# Rattus norvegicus Atf2 Cyclic AMP-dependent transcription factor ATF-2 [Q00969]

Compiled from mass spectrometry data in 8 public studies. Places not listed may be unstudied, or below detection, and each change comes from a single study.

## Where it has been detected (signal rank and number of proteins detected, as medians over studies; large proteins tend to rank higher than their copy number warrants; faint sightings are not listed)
  R28 cells; rank 2600 of 4200 (1 study)
  PC12 cells; rank 2700 of 3900 (1 study)
  cultured neuronal cells; rank 4100 of 6300 (1 study)
  hippocampus; rank 5000 of 8500 (2 studies, 4800 to 5100)
  neurointermediate lobe of pituitary; rank 4800 of 7000 (1 study)

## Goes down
  7-day myotubes vs undifferentiated myoblasts [membrane-enriched fraction of rat L6 myoblast cell line differentiated into myotubes]: 1.4x (n=3)

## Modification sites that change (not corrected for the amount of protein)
  T51 phosphorylation (Q00969): DNP vs untreated [differentiated rat L6 myotubes]: 1.9x higher (n=4)
  T51 phosphorylation (Q00969): aripiprazole vs untreated [differentiated rat L6 myotubes]: 2.4x higher (n=4)
  T51 phosphorylation (Q00969): hyperosmotic stress vs untreated [differentiated rat L6 myotubes]: 2.8x higher (n=3)
  T53 phosphorylation (Q00969): DNP vs untreated [differentiated rat L6 myotubes]: 1.9x higher (n=4)
  T53 phosphorylation (Q00969): hyperosmotic stress vs untreated [differentiated rat L6 myotubes]: 2.7x higher (n=3)